Title: Saccharomyces cerevisiae Protein LST4 (LST4) [P34239]

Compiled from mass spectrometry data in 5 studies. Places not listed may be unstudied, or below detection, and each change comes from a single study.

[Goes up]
2 h glycerol at 37°C vs glucose, wild type — Saccharomyces cerevisiae BY4741 cells — 2.1× (n=4)

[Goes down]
nitrogen limitation (C/N 30) vs carbon limitation — Saccharomyces cerevisiae chemostat cultures at dilution rate 0.2 per hour — 1.6× (n=2)
nitrogen limitation (C/N 50) vs carbon limitation — Saccharomyces cerevisiae chemostat cultures at dilution rate 0.2 per hour — 1.6× (n=2)

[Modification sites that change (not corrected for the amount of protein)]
S11 phosphorylation (P34239): nitrogen starvation vs exponential growth, wild type — Saccharomyces cerevisiae wild-type cells grown in synthetic dextrose complete medium — 1.8× higher (n=6)
S393 phosphorylation (P34239): nitrogen starvation vs exponential growth, wild type — Saccharomyces cerevisiae wild-type cells grown in synthetic dextrose complete medium — 2.2× lower (n=6)
S394 phosphorylation (P34239): nitrogen starvation vs exponential growth, wild type — Saccharomyces cerevisiae wild-type cells grown in synthetic dextrose complete medium — 1.8× lower (n=6)
S401 phosphorylation (P34239): starvation vs exponential growth — Saccharomyces cerevisiae BY4741 cells — 4.9× higher (n=2)
S523 phosphorylation (P34239): rapamycin for 1 h vs untreated, in npr1 deletion cells — Saccharomyces cerevisiae cells grown in synthetic dextrose complete medium — 4.3× lower (n=3)
S531 phosphorylation (P34239): starvation vs exponential growth — Saccharomyces cerevisiae BY4741 cells — 14× higher (n=2)
S547 phosphorylation (P34239): rapamycin for 1 h vs untreated, in npr1 deletion cells — Saccharomyces cerevisiae cells grown in synthetic dextrose complete medium — 2.9× lower (n=3)
S547 phosphorylation (P34239): nitrogen starvation vs exponential growth, wild type — Saccharomyces cerevisiae wild-type cells grown in synthetic dextrose complete medium — 4.1× lower (n=6)
S549 phosphorylation (P34239): nitrogen starvation vs exponential growth, wild type — Saccharomyces cerevisiae wild-type cells grown in synthetic dextrose complete medium — 1.6× lower (n=6)
S600 phosphorylation (P34239): starvation vs exponential growth — Saccharomyces cerevisiae BY4741 cells — 2.2× lower (n=2)